## HSD11B2 (11-beta-hydroxysteroid dehydrogenase type 2) in Felis catus [A0ABI7W842]

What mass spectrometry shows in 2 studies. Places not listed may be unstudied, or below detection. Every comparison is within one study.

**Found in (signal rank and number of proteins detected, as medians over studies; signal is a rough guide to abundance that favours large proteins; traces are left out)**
* oocytes: #440 of 3200 (1 study)
* renal cortex: #660 of 2600 (1 study)
* renal medulla: #880 of 2400 (1 study)